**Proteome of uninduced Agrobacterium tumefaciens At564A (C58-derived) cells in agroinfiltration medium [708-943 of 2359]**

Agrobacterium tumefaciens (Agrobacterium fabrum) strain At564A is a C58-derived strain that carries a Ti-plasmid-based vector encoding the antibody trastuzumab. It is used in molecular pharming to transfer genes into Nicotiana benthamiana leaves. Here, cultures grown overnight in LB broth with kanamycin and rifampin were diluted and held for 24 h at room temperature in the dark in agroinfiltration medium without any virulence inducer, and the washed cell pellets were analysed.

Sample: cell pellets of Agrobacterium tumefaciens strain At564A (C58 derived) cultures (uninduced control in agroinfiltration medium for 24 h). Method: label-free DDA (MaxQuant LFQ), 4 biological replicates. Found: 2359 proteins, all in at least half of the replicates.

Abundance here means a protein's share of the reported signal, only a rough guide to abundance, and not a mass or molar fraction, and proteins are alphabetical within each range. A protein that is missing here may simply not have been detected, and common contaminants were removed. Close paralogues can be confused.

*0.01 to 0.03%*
{"Gene": "accB", "Protein id": "A9CJ82", "Description": "Biotin carboxyl carrier protein of acetyl-CoA carboxylase"}
{"Gene": "agrR", "Protein id": "Q7D1A0", "Description": "Transcriptional regulator, LuxR family"}
{"Gene": "argF", "Protein id": "Q8UI70", "Description": "Ornithine carbamoyltransferase"}
{"Gene": "aroC", "Protein id": "Q7D0R6", "Description": "Chorismate synthase"}
{"Gene": "aroE", "Protein id": "Q8UJC5", "Description": "Shikimate dehydrogenase (NADP(+))"}
{"Gene": "aspB", "Protein id": "Q7D196", "Description": "Aminotransferase"}
{"Gene": "atrB", "Protein id": "Q7D3V3", "Description": "Glutamate-1-semialdehyde aminotransferase"}
{"Gene": "Atu0088", "Protein id": "A9CKQ6", "Description": "YlxR domain-containing protein"}
{"Gene": "Atu0249", "Protein id": "A9CKI0", "Description": "ABC transporter, substrate binding protein (Sugar)"}
{"Gene": "Atu0283", "Protein id": "A9CKG1", "Description": "Medium/long-chain acyl-CoA thioesterase YigI"}
{"Gene": "Atu0297", "Protein id": "A9CKF1", "Description": "DUF1330 domain-containing protein"}
{"Gene": "Atu0333", "Protein id": "A9CKD9", "Description": "ABC transporter, nucleotide binding/ATPase protein"}
{"Gene": "Atu0361", "Protein id": "Q7D1L8", "Description": "Transcriptional regulator"}
{"Gene": "Atu0465", "Protein id": "Q8UI35", "Description": "Transcriptional regulator"}
{"Gene": "Atu0538", "Protein id": "Q7D191", "Description": "DUF2948 domain-containing protein"}
{"Gene": "Atu0650", "Protein id": "A9CK37", "Description": "MipA/OmpV family protein"}
{"Gene": "Atu0690", "Protein id": "A9CK14", "Description": "16S rRNA (Guanine(966)-N(2))-methyltransferase RsmD"}
{"Gene": "Atu0698", "Protein id": "Q7D0W6", "Description": "DUF2093 domain-containing protein"}
{"Gene": "Atu0755", "Protein id": "Q8UHC7", "Description": "DUF1344 domain-containing protein"}
{"Gene": "Atu0788", "Protein id": "A9CJW4", "Description": "PilZ domain-containing protein"}
{"Gene": "Atu0790", "Protein id": "A9CJW3", "Description": "HAD family hydrolase"}
{"Gene": "Atu0813", "Protein id": "A9CJV2", "Description": "Lipoprotein"}
{"Gene": "Atu0851", "Protein id": "A9CJU0", "Description": "YCII-related domain-containing protein"}
{"Gene": "Atu0875", "Protein id": "A9CJT0", "Description": "Uncharacterized protein"}
{"Gene": "Atu0970", "Protein id": "Q7D089", "Description": "Two component response regulator"}
{"Gene": "Atu0994", "Protein id": "A9CJL8", "Description": "Electrotransfer ubiquinone oxidoreductase"}
{"Gene": "Atu0996", "Protein id": "A9CJL7", "Description": "Zinc-type alcohol dehydrogenase-like protein"}
{"Gene": "Atu1054", "Protein id": "A9CJJ2", "Description": "Uncharacterized protein"}
{"Gene": "Atu1064", "Protein id": "Q7D019", "Description": "ABC transporter, nucleotide binding/ATPase protein"}
{"Gene": "Atu1093", "Protein id": "Q7D001", "Description": "Aldo/keto reductase"}
{"Gene": "Atu1113", "Protein id": "Q7CZY7", "Description": "Dehydrogenase"}
{"Gene": "Atu1132", "Protein id": "A9CJG4", "Description": "Glutathione S-transferase related protein"}
{"Gene": "Atu1164", "Protein id": "A9CJF0", "Description": "L,D-TPase catalytic domain-containing protein"}
{"Gene": "Atu1203", "Protein id": "A9CJD6", "Description": "HMA domain-containing protein"}
{"Gene": "Atu1360", "Protein id": "Q7CZF1", "Description": "Flagellar biosynthesis protein FliO"}
{"Gene": "Atu1532", "Protein id": "Q7CZ15", "Description": "Glyoxalase/bleomycin resistance protein/dioxygenase superfamily protein"}
{"Gene": "Atu1564", "Protein id": "Q7CYZ1", "Description": "Uncharacterized protein"}
{"Gene": "Atu1615", "Protein id": "A9CIV1", "Description": "L,D-TPase catalytic domain-containing protein"}
{"Gene": "Atu1644", "Protein id": "A9CIT8", "Description": "ABC-type transport auxiliary lipoprotein component domain-containing protein"}
{"Gene": "Atu1645", "Protein id": "A9CIT7", "Description": "ABC transporter, substrate binding protein"}
{"Gene": "Atu1710", "Protein id": "Q7CYP7", "Description": "SPOR domain-containing protein"}
{"Gene": "Atu1744", "Protein id": "A9CIP6", "Description": "Nitroreductase family protein"}
{"Gene": "Atu1810", "Protein id": "A9CIL3", "Description": "NADH-ubiquinone oxidoreductase"}
{"Gene": "Atu1816", "Protein id": "A9CIL1", "Description": "ABC transporter, nucleotide binding/ATPase protein"}
{"Gene": "Atu1855", "Protein id": "Q7CYD5", "Description": "MFS permease"}
{"Gene": "Atu1883", "Protein id": "A9CII0", "Description": "Uncharacterized protein"}
{"Gene": "Atu1885", "Protein id": "A9CIH8", "Description": "Transcriptional regulator, AsnC family"}
{"Gene": "Atu2004", "Protein id": "Q7CY35", "Description": "PRC-barrel domain-containing protein"}
{"Gene": "Atu2005", "Protein id": "A9CIE6", "Description": "Peptidase"}
{"Gene": "Atu2016", "Protein id": "A9CIE0", "Description": "Uncharacterized protein"}
{"Gene": "Atu2053", "Protein id": "Q7CXZ7", "Description": "FAD dependent oxidoreductase"}
{"Gene": "Atu2124", "Protein id": "A9CI99", "Description": "Transcriptional regulator, ArsR family"}
{"Gene": "Atu2160", "Protein id": "Q7CXQ8", "Description": "Transmembrane protein"}
{"Gene": "Atu2272", "Protein id": "A9CI37", "Description": "ABC transporter substrate-binding protein"}
{"Gene": "Atu2301", "Protein id": "A9CI21", "Description": "Ancillary SecYEG translocon subunit"}
{"Gene": "Atu2393", "Protein id": "A9CHW8", "Description": "Acr family transporter"}
{"Gene": "Atu2424", "Protein id": "A9CHV5", "Description": "ABC transporter, nucleotide binding/ATPase protein"}
{"Gene": "Atu2430", "Protein id": "A9CHV2", "Description": "DUF1153 domain-containing protein"}
{"Gene": "Atu2461", "Protein id": "A9CHT4", "Description": "ABM domain-containing protein"}
{"Gene": "Atu2480", "Protein id": "A9CHS3", "Description": "Transcriptional regulator, LysR family"}
{"Gene": "Atu2489", "Protein id": "A9CHR6", "Description": "Transglycosylase SLT domain-containing protein"}
{"Gene": "Atu2558", "Protein id": "Q7CWS5", "Description": "Transcriptional regulator, Lrp family"}
{"Gene": "Atu2577", "Protein id": "A9CHM5", "Description": "ABC transporter, nucleotide binding/ATPase protein"}
{"Gene": "Atu2582", "Protein id": "Q7CWQ5", "Description": "UDP-glucose/GDP-mannose dehydrogenase"}
{"Gene": "Atu2587", "Protein id": "Q7CWQ0", "Description": "ABC transporter, substrate binding protein (Oligopeptide)"}
{"Gene": "Atu2595", "Protein id": "A9CHL8", "Description": "Microcystinase C"}
{"Gene": "Atu2614", "Protein id": "A9CHK6", "Description": "YMGG-like Gly-zipper domain-containing protein"}
{"Gene": "Atu2616", "Protein id": "Q7CWM4", "Description": "Translocation and assembly module TamB C-terminal domain-containing protein"}
{"Gene": "Atu2655", "Protein id": "Q7CWJ6", "Description": "Uncharacterized protein"}
{"Gene": "Atu2740", "Protein id": "A9CHF3", "Description": "Transcriptional regulator, GntR family"}
{"Gene": "Atu2744", "Protein id": "A9CHF0", "Description": "C4-dicarboxylate binding protein"}
{"Gene": "Atu2755", "Protein id": "A9CHE3", "Description": "Putative 2-octaprenyl-6-methoxyphenol"}
{"Gene": "Atu2761", "Protein id": "A9CHD9", "Description": "Exodeoxyribonuclease III"}
{"Gene": "Atu2786", "Protein id": "Q8UBR4", "Description": "Zn-dependent protease"}
{"Gene": "Atu2814", "Protein id": "A9CHB7", "Description": "Zinc-binding dehydrogenase"}
{"Gene": "Atu3202", "Protein id": "A9CEU8", "Description": "Efflux pump membrane transporter"}
{"Gene": "Atu3204", "Protein id": "A9CEU9", "Description": "GGDEF family protein"}
{"Gene": "Atu3331", "Protein id": "A9CF08", "Description": "L,D-TPase catalytic domain-containing protein"}
{"Gene": "Atu3360", "Protein id": "Q7CS95", "Description": "ABC transporter, nucleotide binding/ATPase protein (Amino acid)"}
{"Gene": "Atu3390", "Protein id": "A9CF48", "Description": "ABC transporter, substrate binding protein (Iron)"}
{"Gene": "Atu3572", "Protein id": "A9CFE4", "Description": "Transcriptional regulator, HTH family"}
{"Gene": "Atu3681", "Protein id": "Q7CT25", "Description": "Polyketide synthetase, siderophore biosynthesis protein"}
{"Gene": "Atu3708", "Protein id": "Q7CT48", "Description": "Outer surface protein"}
{"Gene": "Atu3752", "Protein id": "Q8U9H6", "Description": "DUF465 domain-containing protein"}
{"Gene": "Atu3761", "Protein id": "Q8U4X3", "Description": "DUF1036 domain-containing protein"}
{"Gene": "Atu3795", "Protein id": "A9CFN7", "Description": "AcrB/AcrD/AcrF family protein"}
{"Gene": "Atu3797", "Protein id": "A9CFN9", "Description": "HlyD family secretion protein"}
{"Gene": "Atu3815", "Protein id": "Q7CTD7", "Description": "Transcriptional regulator, GntR family"}
{"Gene": "Atu3835", "Protein id": "A9CFR4", "Description": "TIGR04255 family protein"}
{"Gene": "Atu3891", "Protein id": "A9CFT2", "Description": "ABC transporter substrate-binding protein"}
{"Gene": "Atu3928", "Protein id": "Q7CTN1", "Description": "Microcystinase C"}
{"Gene": "Atu3932", "Protein id": "Q7CTN4", "Description": "N-formylglutamate deformylase"}
{"Gene": "Atu3935", "Protein id": "Q7CTN5", "Description": "Hydrolase"}
{"Gene": "Atu3965", "Protein id": "A9CFV6", "Description": "Oxidoreductase"}
{"Gene": "Atu3973", "Protein id": "A9CFW2", "Description": "Uncharacterized protein"}
{"Gene": "Atu3982", "Protein id": "A9CFW6", "Description": "Amidohydrolase 3 domain-containing protein"}
{"Gene": "Atu4094", "Protein id": "A9CG22", "Description": "DUF3597 domain-containing protein"}
{"Gene": "Atu4109", "Protein id": "A9CG29", "Description": "Nucleoside 2-deoxyribosyltransferase"}
{"Gene": "Atu4346", "Protein id": "A9CGG9", "Description": "Rap1a immunity protein domain-containing protein"}
{"Gene": "Atu4430", "Protein id": "A9CGM7", "Description": "Dipeptidase"}
{"Gene": "Atu4501", "Protein id": "A9CGR2", "Description": "Anaphase-promoting complex subunit 4-like WD40 domain-containing protein"}
{"Gene": "Atu4523", "Protein id": "Q7CV62", "Description": "ABC transporter, membrane spanning protein (Oligopeptide)"}
{"Gene": "Atu4524", "Protein id": "A9CGS6", "Description": "ABC transporter, membrane spanning protein (Oligopeptide)"}
{"Gene": "Atu4596", "Protein id": "A9CGV5", "Description": "SsuA/THI5-like domain-containing protein"}
{"Gene": "Atu4634", "Protein id": "A9CGX5", "Description": "Nuclease PIN"}
{"Gene": "Atu4873", "Protein id": "A9CH97", "Description": "Transcriptional regulator, TetR family"}
{"Gene": "Atu5078", "Protein id": "A9CLP9", "Description": "Transcriptional regulator, LacI family"}
{"Gene": "Atu5387", "Protein id": "A9CLA1", "Description": "50S ribosomal protein L21"}
{"Gene": "Atu5440", "Protein id": "A9CL70", "Description": "BrnA antitoxin family protein"}
{"Gene": "Atu8117", "Protein id": "Q8U5N3", "Description": "SnoaL-like domain-containing protein"}
{"Gene": "Atu8121", "Protein id": "Q8U5M0", "Description": "Biotin transporter BioY"}
{"Gene": "Atu8146", "Protein id": "Q8U5F3", "Description": "DUF883 domain-containing protein"}
{"Gene": "Atu8159", "Protein id": "Q8U5A1", "Description": "SHOCT domain-containing protein"}
{"Gene": "Atu8164", "Protein id": "Q8U584", "Description": "Uncharacterized protein"}
{"Gene": "Atu8171", "Protein id": "Q8U561", "Description": "Stringent starvation protein B"}
{"Gene": "Atu8201", "Protein id": "Q8U522", "Description": "DUF2158 domain-containing protein"}
{"Gene": "bcp", "Protein id": "A9CIK6", "Description": "Bacterioferritin comigratory protein"}
{"Gene": "betB", "Protein id": "Q8UH56", "Description": "Betaine aldehyde dehydrogenase"}
{"Gene": "bioA", "Protein id": "A9CF07", "Description": "Adenosylmethionine-8-amino-7-oxononanoate aminotransferase"}
{"Gene": "bolA", "Protein id": "Q7CSY2", "Description": "Stress induced morphogen"}
{"Gene": "cdd", "Protein id": "Q7D250", "Description": "Cytidine deaminase"}
{"Gene": "cheY", "Protein id": "Q7D1A5", "Description": "Chemotaxis receiver protein"}
{"Gene": "coxB", "Protein id": "Q7D0Q4", "Description": "Cytochrome c oxidase subunit 2"}
{"Gene": "cspA", "Protein id": "A9CIL5", "Description": "Cold shock protein"}
{"Gene": "cvpA", "Protein id": "Q8U5E3", "Description": "Colicin V production protein"}
{"Gene": "cydA", "Protein id": "A9CG20", "Description": "Cytochrome d oxidase"}
{"Gene": "cyoC", "Protein id": "A9CKN5", "Description": "Cytochrome o ubiquinol oxidase subunit III"}
{"Gene": "cysE", "Protein id": "Q7CYY5", "Description": "Serine acetyltransferase"}
{"Gene": "dapB", "Protein id": "Q8UIV8", "Description": "4-hydroxy-tetrahydrodipicolinate reductase"}
{"Gene": "dapE", "Protein id": "A9CKC4", "Description": "Succinyl-diaminopimelate desuccinylase"}
{"Gene": "dcd", "Protein id": "A9CKA1", "Description": "2-deoxycytidine 5-triphosphate deaminase"}
{"Gene": "der", "Protein id": "Q8UD28", "Description": "GTPase Der"}
{"Gene": "dksA", "Protein id": "Q7CZF2", "Description": "RNA polymerase-binding transcription factor DksA"}
{"Gene": "dppF", "Protein id": "A9CG35", "Description": "ABC transporter, nucleotide binding/ATPase protein (Dipeptide)"}
{"Gene": "edd", "Protein id": "A9CK56", "Description": "Phosphogluconate dehydratase"}
{"Gene": "enhC", "Protein id": "Q7CT78", "Description": "Enhanced entry protein"}
{"Gene": "exoF", "Protein id": "A9CF05", "Description": "Exopolysaccharide production protein"}
{"Gene": "fadB", "Protein id": "A9CK81", "Description": "Enoyl-CoA hydratase"}
{"Gene": "fbpA", "Protein id": "A9CKB1", "Description": "ABC transporter, substrate binding protein (Iron)"}
{"Gene": "fdxA", "Protein id": "A9CHE6", "Description": "Ferredoxin"}
{"Gene": "fixP", "Protein id": "A9CIY8", "Description": "Cbb3-type cytochrome c oxidase subunit"}
{"Gene": "flgH", "Protein id": "Q44342", "Description": "Flagellar L-ring protein"}
{"Gene": "folC", "Protein id": "Q7D2C0", "Description": "Folylpolyglutamate synthase"}
{"Gene": "ftsY", "Protein id": "A9CHH2", "Description": "Signal recognition particle receptor FtsY"}
{"Gene": "fur", "Protein id": "A9CKD0", "Description": "Ferric uptake regulation protein"}
{"Gene": "gcdH", "Protein id": "A9CGL8", "Description": "Glutaryl-CoA dehydrogenase"}
{"Gene": "gcvT", "Protein id": "Q7CZ70", "Description": "Glycine cleavage system T protein, aminomethyltransferase"}
{"Gene": "gda", "Protein id": "A9CI10", "Description": "Guanine deaminase"}
{"Gene": "glcB", "Protein id": "Q8UJ85", "Description": "Malate synthase G"}
{"Gene": "glgA1", "Protein id": "P0A3F2", "Description": "Glycogen synthase 1"}
{"Gene": "glnD", "Protein id": "Q8UIF1", "Description": "Bifunctional uridylyltransferase/uridylyl-removing enzyme"}
{"Gene": "gltB", "Protein id": "Q7CTA8", "Description": "Glutamate synthase large subunit"}
{"Gene": "gmk", "Protein id": "Q8UGD7", "Description": "Guanylate kinase"}
{"Gene": "hisI", "Protein id": "Q8UEK7", "Description": "Phosphoribosyl-AMP cyclohydrolase"}
{"Gene": "hrcA", "Protein id": "P0A3I8", "Description": "Heat-inducible transcription repressor HrcA"}
{"Gene": "hslV", "Protein id": "Q8UJ88", "Description": "ATP-dependent protease subunit HslV"}
{"Gene": "hupX", "Protein id": "A9CLN8", "Description": "DNA binding protein"}
{"Gene": "ihfB", "Protein id": "Q8UIF9", "Description": "Integration host factor subunit beta"}
{"Gene": "ilvH", "Protein id": "A9CID3", "Description": "Acetolactate synthase, small subunit"}
{"Gene": "iolC", "Protein id": "A9CGS1", "Description": "Myo-inositol catabolism IolC protein"}
{"Gene": "iolE", "Protein id": "A9CGR9", "Description": "Uncharacterized protein"}
{"Gene": "ispG", "Protein id": "P58665", "Description": "4-hydroxy-3-methylbut-2-en-1-yl diphosphate synthase (flavodoxin)"}
{"Gene": "leuA", "Protein id": "Q8UD63", "Description": "2-isopropylmalate synthase"}
{"Gene": "lexA", "Protein id": "Q8UFK2", "Description": "LexA repressor"}
{"Gene": "livJ", "Protein id": "Q7CV59", "Description": "ABC transporter, substrate binding protein (Branched amino acid)"}
{"Gene": "malE", "Protein id": "A9CHL4", "Description": "ABC transporter, substrate binding protein (Maltose)"}
{"Gene": "map", "Protein id": "A9CIV5", "Description": "Methionine aminopeptidase"}
{"Gene": "metG", "Protein id": "Q8UFA2", "Description": "Methionine--tRNA ligase"}
{"Gene": "metH", "Protein id": "Q7CXR2", "Description": "Methionine synthase"}
{"Gene": "metZ", "Protein id": "A9CKA2", "Description": "O-succinylhomoserine sulfhydrylase"}
{"Gene": "minD", "Protein id": "A9CEX2", "Description": "Site-determining protein"}
{"Gene": "mltB", "Protein id": "A9CKQ3", "Description": "Lytic murein transglycosylase"}
{"Gene": "moeB", "Protein id": "Q7D290", "Description": "Molybdopterin biosynthesis protein"}
{"Gene": "myg1", "Protein id": "A9CFP3", "Description": "Metal-dependent hydrolase"}
{"Gene": "nadK", "Protein id": "A9CJ74", "Description": "NAD kinase"}
{"Gene": "nspC", "Protein id": "A9CG65", "Description": "Carboxynorspermidine/carboxyspermidine decarboxylase"}
{"Gene": "ntrC", "Protein id": "Q7CZ84", "Description": "DNA-binding transcriptional regulator NtrC"}
{"Gene": "nuoB", "Protein id": "A9CJB2", "Description": "NADH-quinone oxidoreductase subunit B"}
{"Gene": "nuoI", "Protein id": "Q8UFW9", "Description": "NADH-quinone oxidoreductase subunit I"}
{"Gene": "nuoM", "Protein id": "A9CJA2", "Description": "NADH dehydrogenase I chain M"}
{"Gene": "omp", "Protein id": "Q7CXQ9", "Description": "Outer membrane protein"}
{"Gene": "parC", "Protein id": "A9CJF3", "Description": "DNA topoisomerase 4 subunit A"}
{"Gene": "pdxA", "Protein id": "Q8UGD4", "Description": "4-hydroxythreonine-4-phosphate dehydrogenase"}
{"Gene": "pepF", "Protein id": "Q7CT92", "Description": "Oligoendopeptidase F"}
{"Gene": "petR", "Protein id": "Q7CXM1", "Description": "Two component response regulator"}
{"Gene": "phnM", "Protein id": "A9CKM4", "Description": "Uncharacterized protein"}
{"Gene": "phoH", "Protein id": "Q7D1M1", "Description": "Phosphate starvation inducible protein"}
{"Gene": "phoU", "Protein id": "A9CKA4", "Description": "Phosphate-specific transport system accessory protein PhoU"}
{"Gene": "pldB", "Protein id": "A9CFS8", "Description": "Lysophospholipase"}
{"Gene": "plsX", "Protein id": "Q8UG63", "Description": "Phosphate acyltransferase"}
{"Gene": "polA", "Protein id": "A9CKP5", "Description": "DNA polymerase I"}
{"Gene": "potG", "Protein id": "A9CK50", "Description": "Spermidine/putrescine import ATP-binding protein PotA"}
{"Gene": "ppdK", "Protein id": "Q7D0M6", "Description": "Pyruvate, phosphate dikinase"}
{"Gene": "ppiD", "Protein id": "A9CIS0", "Description": "Peptidyl-prolyl cis-trans isomerse D"}
{"Gene": "proC", "Protein id": "Q7CXL8", "Description": "Pyrroline-5-carboxylate reductase"}
{"Gene": "proX", "Protein id": "Q7CTC2", "Description": "ABC transporter, substrate binding protein (Proline/glycine betaine)"}
{"Gene": "pstB", "Protein id": "Q8UI76", "Description": "Phosphate import ATP-binding protein PstB"}
{"Gene": "purE", "Protein id": "A9CFL8", "Description": "N5-carboxyaminoimidazole ribonucleotide mutase"}
{"Gene": "purQ", "Protein id": "A9CIJ8", "Description": "Phosphoribosylformylglycinamidine synthase subunit PurQ"}
{"Gene": "purU", "Protein id": "A9CHT2", "Description": "Formyltetrahydrofolate deformylase"}
{"Gene": "putA", "Protein id": "A9CG59", "Description": "Bifunctional protein PutA"}
{"Gene": "pycA", "Protein id": "A9CHG1", "Description": "Pyruvate carboxylase"}
{"Gene": "pyrC", "Protein id": "A9CJ91", "Description": "Dihydroorotase"}
{"Gene": "rbfA", "Protein id": "Q8UJ52", "Description": "Ribosome-binding factor A"}
{"Gene": "rdh", "Protein id": "A9CGF5", "Description": "Ribitol 2-dehydrogenase"}
{"Gene": "repA", "Protein id": "Q7CTM7", "Description": "Replication protein A"}
{"Gene": "ribB", "Protein id": "Q8UE66", "Description": "3,4-dihydroxy-2-butanone 4-phosphate synthase"}
{"Gene": "ribc", "Protein id": "Q7CZU1", "Description": "Riboflavin synthase alpha chain"}
{"Gene": "ribF", "Protein id": "A9CK17", "Description": "Riboflavin biosynthesis protein"}
{"Gene": "rlmE", "Protein id": "Q8UHR0", "Description": "Ribosomal RNA large subunit methyltransferase E"}
{"Gene": "rluC", "Protein id": "Q7CZ66", "Description": "Pseudouridine synthase"}
{"Gene": "rnc", "Protein id": "Q8UGK2", "Description": "Ribonuclease 3"}
{"Gene": "rnhA", "Protein id": "Q8UHA7", "Description": "Ribonuclease H"}
{"Gene": "rph", "Protein id": "Q8UIG8", "Description": "Ribonuclease PH"}
{"Gene": "rpsU2", "Protein id": "Q8UB93", "Description": "Small ribosomal subunit protein bS21B"}
{"Gene": "sbmA", "Protein id": "Q7CXD9", "Description": "Bacteroid development protein"}
{"Gene": "secG", "Protein id": "Q7CYV5", "Description": "Protein-export membrane protein SECG"}
{"Gene": "serB", "Protein id": "A9CID2", "Description": "Phosphoserine phosphatase"}
{"Gene": "sitA", "Protein id": "Q7CV16", "Description": "ABC transporter, substrate binding protein (Iron)"}
{"Gene": "smc", "Protein id": "Q7D0M8", "Description": "Chromosome partition protein Smc"}
{"Gene": "smoB", "Protein id": "A9CEY6", "Description": "6-dehydroglucose reductase"}
{"Gene": "socR", "Protein id": "Q7D446", "Description": "Santhopine-responsive transcriptional repressor"}
{"Gene": "surE", "Protein id": "Q8UEQ3", "Description": "5'-nucleotidase SurE"}
{"Gene": "tag", "Protein id": "Q7D0Y9", "Description": "3-methyladenine-DNA glycosylase"}
{"Gene": "thrC", "Protein id": "A9CJW5", "Description": "Threonine synthase"}
{"Gene": "thrS", "Protein id": "Q8UEL1", "Description": "Threonine--tRNA ligase"}
{"Gene": "thuE", "Protein id": "A9CF11", "Description": "ABC transporter, substrate binding protein (Trehalose/maltose)"}
{"Gene": "tolQ", "Protein id": "Q7CT55", "Description": "Tol-Pal system protein TolQ"}
{"Gene": "tpiA", "Protein id": "Q8UEY3", "Description": "Triosephosphate isomerase"}
{"Gene": "trpE(G)", "Protein id": "A9CI26", "Description": "Anthranilate synthase component I and II"}
{"Gene": "tyrA", "Protein id": "A9CHH1", "Description": "Chorismate mutase"}
{"Gene": "uppS", "Protein id": "Q8UFL9", "Description": "Isoprenyl transferase"}
{"Gene": "uvrB", "Protein id": "Q7CY37", "Description": "UvrABC system protein B"}
{"Gene": "uvrD", "Protein id": "Q7D2B8", "Description": "ATP-dependant DNA helicase"}
{"Gene": "xylA", "Protein id": "Q8U7G6", "Description": "Xylose isomerase"}
{"Gene": "yejF", "Protein id": "A9CKL2", "Description": "Peptidoglycan transport ATP-binding protein YejF"}